**MSD2 (Superoxide dismutase [Mn] 2, mitochondrial), Arabidopsis thaliana**

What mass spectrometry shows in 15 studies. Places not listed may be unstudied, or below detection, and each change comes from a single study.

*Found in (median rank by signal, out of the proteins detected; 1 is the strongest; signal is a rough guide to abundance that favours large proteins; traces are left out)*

• dry seed [#51 of 2800 (1 study)]
• seed [#41 of 1400 (3 studies, 34 to 42)]
• seedling [#1000 of 4900 (7 studies, 300 to 2800)]

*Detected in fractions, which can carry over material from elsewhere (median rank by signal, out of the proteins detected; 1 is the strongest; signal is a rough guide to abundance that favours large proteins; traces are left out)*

• germinating seed, heat-stable proteome [#14 of 490 (1 study)]
• seed, polysomes [#48 of 5300 (1 study)]
• seed, heat-stable proteome [#22 of 250 (1 study)]
• seedling, heat-stable proteome [#64 of 650 (1 study)]
• seed, monosomes [#210 of 6300 (1 study)]
• hypocotyl, cytosol [#300 of 2900 (1 study)]

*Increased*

• Cvi-0 vs Col-0, imbibed seeds, monosomal fraction, in seeds of Arabidopsis thaliana accession Cvi-0 vs seeds of Arabidopsis thaliana accession Col-0: 5.8x (n=3)
• Cvi-0 vs Col-0, imbibed seeds, polysomal fraction, in seeds of Arabidopsis thaliana accession Cvi-0 vs seeds of Arabidopsis thaliana accession Col-0: 4.3x (n=3)
• carbon starvation vs control with carbon, in atg5 knockout, in Arabidopsis thaliana plants: 15x (n=4)
• nitrogen starvation vs control with nitrogen, in atg5 knockout, in Arabidopsis thaliana plants: 2.1x (n=4)
• carbon starvation vs control with carbon, in atg7 knockout, in Arabidopsis thaliana plants: 26x (n=4)
• nitrogen starvation vs control with nitrogen, in atg7 knockout, in Arabidopsis thaliana plants: 1.9x (n=4); this study has 2 more such comparisons

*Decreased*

• 26 h vs 6 h after imbibition, in seeds of Arabidopsis thaliana Col-0: 1.5x (n=3)
• 48 h vs 26 h after imbibition, in seeds of Arabidopsis thaliana Col-0: 2.5x (n=3)
• imbibed (48 h) vs after-ripened seeds, monosomal fraction, in seeds of Arabidopsis thaliana accession Col-0: 2.6x (n=3)
• imbibed (48 h) vs freshly harvested seeds, polysomal fraction, in seeds of Arabidopsis thaliana accession Col-0: 7.7x (n=3)
• 48 h white light vs 0 h (etiolated), in whole seedlings of Arabidopsis thaliana Col-0 grown 3 days in the dark: 1.8x (n=3)
• 72 h white light vs 0 h (etiolated), in whole seedlings of Arabidopsis thaliana Col-0 grown 3 days in the dark: 2.5x (n=3)
• 96 h white light vs 0 h (etiolated), in whole seedlings of Arabidopsis thaliana Col-0 grown 3 days in the dark: 3.6x (n=3)